# Enterococcus faecalis glmS – Glutamine--fructose-6-phosphate aminotransferase [isomerizing]

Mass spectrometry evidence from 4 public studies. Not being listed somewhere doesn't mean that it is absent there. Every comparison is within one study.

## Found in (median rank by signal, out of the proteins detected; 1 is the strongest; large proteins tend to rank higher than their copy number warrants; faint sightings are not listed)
cultured cells — no. 34 of 1700 (3 studies, 21 to 680)

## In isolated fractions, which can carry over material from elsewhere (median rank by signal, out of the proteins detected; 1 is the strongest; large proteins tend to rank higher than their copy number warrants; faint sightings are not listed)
cultured cells, soluble fraction — no. 110 of 1500 (1 study)

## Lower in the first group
6 h vs 1 h after dilution into fresh BHI [Enterococcus faecalis OG1RF cultures in BHI broth]: 1.9x (n=3)